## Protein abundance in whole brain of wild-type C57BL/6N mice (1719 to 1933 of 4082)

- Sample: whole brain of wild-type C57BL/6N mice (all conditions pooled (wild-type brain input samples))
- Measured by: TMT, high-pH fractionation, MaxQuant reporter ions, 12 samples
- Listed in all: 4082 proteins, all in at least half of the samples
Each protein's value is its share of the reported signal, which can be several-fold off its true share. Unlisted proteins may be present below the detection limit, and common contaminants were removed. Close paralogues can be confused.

| rank | gene | accession | protein name | amount (ppm) |
| --- | --- | --- | --- | --- |
| 1719 | Ap3b2 | Q9JME5 | AP-3 complex subunit beta-2 | 100 |
| 1720 | Nek7 | Q9ES74 | Serine/threonine-protein kinase Nek7 | 100 |
| 1721 | Sf3a2 | Q62203 | Splicing factor 3A subunit 2 | 100 |
| 1722 | Nf1 | Q04690 | Neurofibromin | 100 |
| 1723 | Shmt2 | Q9CZN7 | Serine hydroxymethyltransferase, mitochondrial | 100 |
| 1724 | Nup93 | Q8BJ71 | Nuclear pore complex protein Nup93 | 100 |
| 1725 | Ephb2 | P54763 | Ephrin type-B receptor 2 | 100 |
| 1726 | Cntfr | O88507 | Ciliary neurotrophic factor receptor subunit alpha | 100 |
| 1727 | Synpr | Q8BGN8 | Synaptoporin | 100 |
| 1728 | Sec14l2 | Q99J08 | SEC14-like protein 2 | 100 |
| 1729 | Spart | Q8R1X6 | Spartin | 100 |
| 1730 | Uba2 | Q9Z1F9 | SUMO-activating enzyme subunit 2 | 100 |
| 1731 | Ptgr3 | Q8BGC4 | Prostaglandin reductase-3 | 100 |
| 1732 | Puf60 | Q3UEB3 | Poly(U)-binding-splicing factor PUF60 | 99 |
| 1733 | Alg2 | Q9DBE8 | Alpha-1,3/1,6-mannosyltransferase ALG2 | 99 |
| 1734 | Gphn | Q8BUV3 | Gephyrin | 99 |
| 1735 | Gpc4 | P51655 | Glypican-4 | 99 |
| 1736 | Prkce | P16054 | Protein kinase C epsilon type | 99 |
| 1737 | Lpp | Q8BFW7 | Lipoma-preferred partner homolog | 99 |
| 1738 | Ap1g1 | P22892 | AP-1 complex subunit gamma-1 | 99 |
| 1739 | Sf3a3 | Q9D554 | Splicing factor 3A subunit 3 | 98 |
| 1740 | Ctps1 | P70698 | CTP synthase 1 | 98 |
| 1741 | Pals1 | Q9JLB2 | Protein PALS1 | 98 |
| 1742 | Ca8 | P28651 | Carbonic anhydrase-related protein | 98 |
| 1743 | Atp6v1g2 | Q9WTT4 | V-type proton ATPase subunit G 2 | 98 |
| 1744 | Nit1 | Q8VDK1 | Deaminated glutathione amidase | 97 |
| 1745 | Pde1a | Q61481 | Dual specificity calcium/calmodulin-dependent 3',5'-cyclic nucleotide phosphodiesterase 1A | 97 |
| 1746 | Snrpa1 | P57784 | U2 small nuclear ribonucleoprotein A' | 97 |
| 1747 | Slc25a18 | Q9DB41 | Mitochondrial glutamate carrier 2 | 97 |
| 1748 | F3 | P20352 | Tissue factor | 97 |
| 1749 | Dap3 | Q9ER88 | Small ribosomal subunit protein mS29 | 97 |
| 1750 | Tecr | Q9CY27 | Very-long-chain enoyl-CoA reductase | 97 |
| 1751 | Adprh | P54923 | ADP-ribosylhydrolase ARH1 | 97 |
| 1752 | Slc17a7 | Q3TXX4 | Vesicular glutamate transporter 1 | 97 |
| 1753 | Mtco2 | P00405 | Cytochrome c oxidase subunit 2 | 97 |
| 1754 | Cherp | Q8CGZ0 | Calcium homeostasis endoplasmic reticulum protein | 96 |
| 1755 | Omg | Q63912 | Oligodendrocyte-myelin glycoprotein | 96 |
| 1756 | Arhgap1 | Q5FWK3 | Rho GTPase-activating protein 1 | 96 |
| 1757 | Glrx | Q9QUH0 | Glutaredoxin-1 | 96 |
| 1758 | Psmd12 | Q9D8W5 | 26S proteasome non-ATPase regulatory subunit 12 | 96 |
| 1759 | Prpf6 | Q91YR7 | Pre-mRNA-processing factor 6 | 96 |
| 1760 | Ufc1 | Q9CR09 | Ubiquitin-fold modifier-conjugating enzyme 1 | 96 |
| 1761 | Tomm40 | Q9QYA2 | Mitochondrial import receptor subunit TOM40 homolog | 96 |
| 1762 | Fat1 | F2Z4A3 | FAT atypical cadherin 1 | 96 |
| 1763 | Ctnnbl1 | Q9CWL8 | Beta-catenin-like protein 1 | 95 |
| 1764 | Rfk | Q8CFV9 | Riboflavin kinase | 95 |
| 1765 | Tmem263 | Q9DAM7 | Transmembrane protein 263 | 95 |
| 1766 | Llgl1 | Q80Y17 | Lethal(2) giant larvae protein homolog 1 | 95 |
| 1767 | Stx8 | O88983 | Syntaxin-8 | 95 |
| 1768 | Ccar1 | Q8CH18 | Cell division cycle and apoptosis regulator protein 1 | 95 |
| 1769 | Sap18 | O55128 | Histone deacetylase complex subunit SAP18 | 95 |
| 1770 | Prrc1 | Q3UPH1 | Protein PRRC1 | 95 |
| 1771 | Hdhd2 | Q3UGR5 | Haloacid dehalogenase-like hydrolase domain-containing protein 2 | 94 |
| 1772 | Mcrip1 | Q3UGS4 | Mapk-regulated corepressor-interacting protein 1 | 94 |
| 1773 | Ppp2r5e | Q61151 | Serine/threonine-protein phosphatase 2A 56 kDa regulatory subunit epsilon isoform | 94 |
| 1774 | Mff | Q6PCP5 | Mitochondrial fission factor | 94 |
| 1775 | Ankfy1 | Q810B6 | Rabankyrin-5 | 94 |
| 1776 | Idi1 | P58044 | Isopentenyl-diphosphate Delta-isomerase 1 | 93 |
| 1777 | Pdhx | Q8BKZ9 | Pyruvate dehydrogenase protein X component, mitochondrial | 93 |
| 1778 | Cyp20a1 | Q8BKE6 | Cytochrome P450 20A1 | 93 |
| 1779 | Hapln4 | Q80WM4 | Hyaluronan and proteoglycan link protein 4 | 93 |
| 1780 | Inpp1 | P49442 | Inositol polyphosphate 1-phosphatase | 93 |
| 1781 | Pacs1 | Q8K212 | Phosphofurin acidic cluster sorting protein 1 | 93 |
| 1782 | Asap1 | Q9QWY8 | Arf-GAP with SH3 domain, ANK repeat and PH domain-containing protein 1 | 93 |
| 1783 | Ppm1b | P36993 | Protein phosphatase 1B | 93 |
| 1784 | Arpp19 | P56212 | cAMP-regulated phosphoprotein 19 | 93 |
| 1785 | Mecr | Q9DCS3 | Enoyl-[acyl-carrier-protein] reductase, mitochondrial | 93 |
| 1786 | Mtres1 | Q9CQF4 | Mitochondrial transcription rescue factor 1 | 93 |
| 1787 | Tm9sf4 | Q8BH24 | Transmembrane 9 superfamily member 4 | 92 |
| 1788 | Dmd | P11531 | Dystrophin | 92 |
| 1789 | Hagh | Q99KB8 | Hydroxyacylglutathione hydrolase, mitochondrial | 92 |
| 1790 | Fam98b | Q80VD1 | Protein FAM98B | 92 |
| 1791 | Pik3r1 | P26450 | Phosphatidylinositol 3-kinase regulatory subunit alpha | 92 |
| 1792 | Aimp2 | Q8R010 | Aminoacyl tRNA synthase complex-interacting multifunctional protein 2 | 92 |
| 1793 | Acy1 | Q99JW2 | Aminoacylase-1 | 92 |
| 1794 | Chmp1a | Q921W0 | Charged multivesicular body protein 1a | 92 |
| 1795 | Carmil2 | Q3V3V9 | Capping protein, Arp2/3 and myosin-I linker protein 2 | 92 |
| 1796 | Clpp | O88696 | ATP-dependent Clp protease proteolytic subunit, mitochondrial | 91 |
| 1797 | Gng11 | P61953 | Guanine nucleotide-binding protein G(I)/G(S)/G(O) subunit gamma-11 | 91 |
| 1798 | Trim3 | Q9R1R2 | Tripartite motif-containing protein 3 | 91 |
| 1799 | Epb41 | P48193 | Protein 4.1 | 91 |
| 1800 | Tgm2 | P21981 | Protein-glutamine gamma-glutamyltransferase 2 | 91 |
| 1801 | Cpt1c | Q8BGD5 | Palmitoyl thioesterase CPT1C | 91 |
| 1802 | Fam136a | Q9CR98 | Protein FAM136A | 91 |
| 1803 | Prune1 | Q8BIW1 | Exopolyphosphatase PRUNE1 | 91 |
| 1804 | Cep170 | Q6A065 | Centrosomal protein of 170 kDa | 91 |
| 1805 | Cacng8 | Q8VHW2 | Voltage-dependent calcium channel gamma-8 subunit | 90 |
| 1806 | Eif2a | Q8BJW6 | Eukaryotic translation initiation factor 2A | 90 |
| 1807 | Specc1l | Q2KN98 | Cytospin-A | 90 |
| 1808 | Sec24d | Q6NXL1 | SEC24 homolog D, COPII coat complex component | 90 |
| 1809 | Tsfm | Q9CZR8 | Elongation factor Ts, mitochondrial | 90 |
| 1810 | Stx4 | P70452 | Syntaxin-4 | 90 |
| 1811 | Aga | Q64191 | N(4)-(beta-N-acetylglucosaminyl)-L-asparaginase | 90 |
| 1812 | Srsf5 | O35326 | Serine/arginine-rich splicing factor 5 | 90 |
| 1813 | Cstf2 | Q8BIQ5 | Cleavage stimulation factor subunit 2 | 90 |
| 1814 | Pepd | Q11136 | Xaa-Pro dipeptidase | 90 |
| 1815 | Commd1 | Q8K4M5 | COMM domain-containing protein 1 | 90 |
| 1816 | Jpt1 | P97825 | Jupiter microtubule associated homolog 1 | 90 |
| 1817 | Srsf2 | Q62093 | Serine/arginine-rich splicing factor 2 | 90 |
| 1818 | Slc25a20 | Q9Z2Z6 | Mitochondrial carnitine/acylcarnitine carrier protein | 89 |
| 1819 | Psmd5 | Q8BJY1 | 26S proteasome non-ATPase regulatory subunit 5 | 89 |
| 1820 | Hnrnpul2 | Q00PI9 | Heterogeneous nuclear ribonucleoprotein U-like protein 2 | 89 |
| 1821 | Acp2 | P24638 | Lysosomal acid phosphatase | 89 |
| 1822 | Ppp1r11 | Q8K1L5 | E3 ubiquitin-protein ligase PPP1R11 | 89 |
| 1823 | Map6d1 | Q14BB9 | MAP6 domain-containing protein 1 | 89 |
| 1824 | Mfn2 | Q80U63 | Mitofusin-2 | 89 |
| 1825 | Rab3c | P62823 | Ras-related protein Rab-3C | 89 |
| 1826 | Hddc2 | Q3SXD3 | 5'-deoxynucleotidase HDDC2 | 88 |
| 1827 | Arl6 | O88848 | ADP-ribosylation factor-like protein 6 | 88 |
| 1828 | Lancl1 | O89112 | Glutathione S-transferase LANCL1 | 88 |
| 1829 | Cntnap1 | O54991 | Contactin-associated protein 1 | 88 |
| 1830 | Csk | P41241 | Tyrosine-protein kinase CSK | 88 |
| 1831 | Crym | O54983 | Ketimine reductase mu-crystallin | 88 |
| 1832 | Pcyt1a | P49586 | Choline-phosphate cytidylyltransferase A | 88 |
| 1833 | Nrxn3 | Q6P9K9 | Neurexin-3 | 88 |
| 1834 | Sf1 | Q64213 | Splicing factor 1 | 87 |
| 1835 | Gna13 | P27601 | Guanine nucleotide-binding protein subunit alpha-13 | 87 |
| 1836 | Ngef | Q8CHT1 | Ephexin-1 | 87 |
| 1837 | Dlgap4 | B1AZP2 | Disks large-associated protein 4 | 87 |
| 1838 | Abhd11 | Q8K4F5 | sn-1-specific diacylglycerol lipase ABHD11 | 87 |
| 1839 | Tnpo3 | Q6P2B1 | Transportin-3 | 87 |
| 1840 | Guk1 | Q64520 | Guanylate kinase | 87 |
| 1841 | Nudcd3 | Q8R1N4 | NudC domain-containing protein 3 | 86 |
| 1842 | Svip | Q3UZP4 | Small VCP/p97-interacting protein | 86 |
| 1843 | Pdgfrb | P05622 | Platelet-derived growth factor receptor beta | 86 |
| 1844 | Carhsp1 | Q9CR86 | Calcium-regulated heat stable protein 1 | 86 |
| 1845 | Eif3f | Q9DCH4 | Eukaryotic translation initiation factor 3 subunit F | 86 |
| 1846 | Vamp2 | P63044 | Vesicle-associated membrane protein 2 | 86 |
| 1847 | Ttyh1 | Q9D3A9 | Protein tweety homolog 1 | 86 |
| 1848 | Scfd1 | Q8BRF7 | Sec1 family domain-containing protein 1 | 86 |
| 1849 | Plcd1 | Q8R3B1 | 1-phosphatidylinositol 4,5-bisphosphate phosphodiesterase delta-1 | 86 |
| 1850 | Syngr3 | Q8R191 | Synaptogyrin-3 | 86 |
| 1851 | Crip2 | Q9DCT8 | Cysteine-rich protein 2 | 86 |
| 1852 | Lrrc4b | P0C192 | Leucine-rich repeat-containing protein 4B | 85 |
| 1853 | Ccdc6 | D3YZP9 | Coiled-coil domain-containing protein 6 | 85 |
| 1854 | Marcksl1 | P28667 | MARCKS-related protein | 85 |
| 1855 | Fn3krp | Q8K274 | Ketosamine-3-kinase | 85 |
| 1856 | Fgf12 | P61329 | Fibroblast growth factor 12 | 85 |
| 1857 | Tprg1l | Q9DBS2 | Tumor protein p63-regulated gene 1-like protein | 85 |
| 1858 | Cers2 | Q924Z4 | Ceramide synthase 2 | 85 |
| 1859 | Ranbp3 | Q9CT10 | Ran-binding protein 3 | 85 |
| 1860 | Ptp4a2 | O70274 | Protein tyrosine phosphatase type IVA 2 | 85 |
| 1861 | Afg2a/Katnal2 | Q3UMC0 | ATPase family gene 2 protein homolog A | 85 |
| 1862 | Arhgap29 | Q8CGF1 | Rho GTPase-activating protein 29 | 85 |
| 1863 | Cacnb4 | Q8R0S4 | Voltage-dependent L-type calcium channel subunit beta-4 | 85 |
| 1864 | Acan | Q61282 | Aggrecan core protein | 85 |
| 1865 | Atp2b3 | A2ALL9 | Calcium-transporting ATPase | 84 |
| 1866 | Hmga1 | P17095 | High mobility group protein HMG-I/HMG-Y | 84 |
| 1867 | Pdk2 | Q9JK42 | [Pyruvate dehydrogenase (acetyl-transferring)] kinase isozyme 2, mitochondrial | 84 |
| 1868 | Plaa | P27612 | Phospholipase A-2-activating protein | 84 |
| 1869 | Arfip2 | Q8K221 | Arfaptin-2 | 84 |
| 1870 | Tubb6 | Q922F4 | Tubulin beta-6 chain | 84 |
| 1871 | Ube2g1 | P62254 | Ubiquitin-conjugating enzyme E2 G1 | 84 |
| 1872 | Oscp1 | Q8BHW2 | Protein OSCP1 | 84 |
| 1873 | Rab3gap1 | Q80UJ7 | Rab3 GTPase-activating protein catalytic subunit | 84 |
| 1874 | Cyfip2 | Q5SQX6 | Cytoplasmic FMR1-interacting protein 2 | 84 |
| 1875 | Trappc6b | Q9D289 | Trafficking protein particle complex subunit 6B | 84 |
| 1876 | Gcdh | Q60759 | Glutaryl-CoA dehydrogenase, mitochondrial | 84 |
| 1877 | Marcks | P26645 | Myristoylated alanine-rich C-kinase substrate | 84 |
| 1878 | Bod1 | Q5SQY2 | Biorientation of chromosomes in cell division protein 1 | 83 |
| 1879 | Inpp5a | Q7TNC9 | Inositol polyphosphate-5-phosphatase A | 83 |
| 1880 | Ssr1 | Q9CY50 | Translocon-associated protein subunit alpha | 83 |
| 1881 | Psph | Q99LS3 | Phosphoserine phosphatase | 83 |
| 1882 | Ndufa7 | Q9Z1P6 | NADH dehydrogenase [ubiquinone] 1 alpha subcomplex subunit 7 | 83 |
| 1883 | Ufd1 | P70362 | Ubiquitin recognition factor in ER-associated degradation protein 1 | 83 |
| 1884 | Exoc2 | Q9D4H1 | Exocyst complex component 2 | 83 |
| 1885 | Exoc4 | O35382 | Exocyst complex component 4 | 83 |
| 1886 | Ndufc2 | Q9CQ54 | NADH dehydrogenase [ubiquinone] 1 subunit C2 | 83 |
| 1887 | Hip1 | Q8VD75 | Huntingtin-interacting protein 1 | 83 |
| 1888 | Ccnd1 | P25322 | G1/S-specific cyclin-D1 | 83 |
| 1889 | Fkbp9 | Q9Z247 | Peptidyl-prolyl cis-trans isomerase FKBP9 | 83 |
| 1890 | Dcun1d1 | Q9QZ73 | DCN1-like protein 1 | 83 |
| 1891 | Tpm2 | P58774 | Tropomyosin beta chain | 83 |
| 1892 | Chmp6 | P0C0A3 | Charged multivesicular body protein 6 | 83 |
| 1893 | Brsk1 | Q5RJI5 | Serine/threonine-protein kinase BRSK1 | 83 |
| 1894 | Mrps28 | Q9CY16 | Small ribosomal subunit protein bS1m | 83 |
| 1895 | Setd7 | Q8VHL1 | Histone-lysine N-methyltransferase SETD7 | 82 |
| 1896 | Cd2ap | Q9JLQ0 | CD2-associated protein | 82 |
| 1897 | Ubxn1 | Q922Y1 | UBX domain-containing protein 1 | 82 |
| 1898 | Hsd17b7 | O88736 | 3-keto-steroid reductase/17-beta-hydroxysteroid dehydrogenase 7 | 82 |
| 1899 | Sorbs3 | Q9R1Z8 | Vinexin | 82 |
| 1900 | Hnrnpul1 | Q8VDM6 | Heterogeneous nuclear ribonucleoprotein U-like protein 1 | 82 |
| 1901 | Ctnnd2 | O35927 | Catenin delta-2 | 82 |
| 1902 | Stx7 | O70439 | Syntaxin-7 | 82 |
| 1903 | Bola3 | Q8CEI1 | BolA-like protein 3 | 82 |
| 1904 | Cyth2 | P63034 | Cytohesin-2 | 82 |
| 1905 | Mink1 | Q9JM52 | Misshapen-like kinase 1 | 81 |
| 1906 | Fam98a | Q3TJZ6 | Protein FAM98A | 81 |
| 1907 | Fahd1 | Q8R0F8 | Oxaloacetate tautomerase FAHD1, mitochondrial | 81 |
| 1908 | Thrap3 | Q569Z6 | Thyroid hormone receptor-associated protein 3 | 81 |
| 1909 | Wipf3 | P0C7L0 | WAS/WASL-interacting protein family member 3 | 81 |
| 1910 | Lingo1 | Q9D1T0 | Leucine-rich repeat and immunoglobulin-like domain-containing nogo receptor-interacting protein 1 | 80 |
| 1911 | Ctsl | P06797 | Procathepsin L | 80 |
| 1912 | Stam2 | O88811 | Signal transducing adapter molecule 2 | 80 |
| 1913 | Mrpl41 | Q9CQN7 | Large ribosomal subunit protein mL41 | 80 |
| 1914 | Daam2 | Q80U19 | Disheveled-associated activator of morphogenesis 2 | 80 |
| 1915 | Stk24 | Q99KH8 | Serine/threonine-protein kinase 24 | 80 |
| 1916 | Man2b2 | O54782 | Epididymis-specific alpha-mannosidase | 80 |
| 1917 | Myo1e | E9Q634 | Unconventional myosin-Ie | 80 |
| 1918 | Ttc9 | Q3V038 | Tetratricopeptide repeat protein 9A | 80 |
| 1919 | Lgals3 | P16110 | Galectin-3 | 80 |
| 1920 | Myo1d | Q5SYD0 | Unconventional myosin-Id | 80 |
| 1921 | Pdk3 | Q922H2 | [Pyruvate dehydrogenase (acetyl-transferring)] kinase isozyme 3, mitochondrial | 80 |
| 1922 | Scrn3 | Q3TMH2 | Secernin-3 | 80 |
| 1923 | Cyria | Q8BHZ0 | CYFIP-related Rac1 interactor A | 79 |
| 1924 | Metap2 | O08663 | Methionine aminopeptidase 2 | 79 |
| 1925 | Cfdp1 | O88271 | Craniofacial development protein 1 | 79 |
| 1926 | Vgf | Q0VGU4 | Neurosecretory protein VGF | 79 |
| 1927 | Snx12 | O70493 | Sorting nexin-12 | 79 |
| 1928 | Ap3b1 | Q9Z1T1 | AP-3 complex subunit beta-1 | 79 |
| 1929 | Cobll1 | Q3UMF0 | Cordon-bleu protein-like 1 | 79 |
| 1930 | Apip | Q9WVQ5 | Methylthioribulose-1-phosphate dehydratase | 79 |
| 1931 | Cpped1 | Q8BFS6 | Serine/threonine-protein phosphatase CPPED1 | 79 |
| 1932 | Mccc2 | Q3ULD5 | Methylcrotonoyl-CoA carboxylase beta chain, mitochondrial | 79 |
| 1933 | Stx6 | Q9JKK1 | Syntaxin-6 | 79 |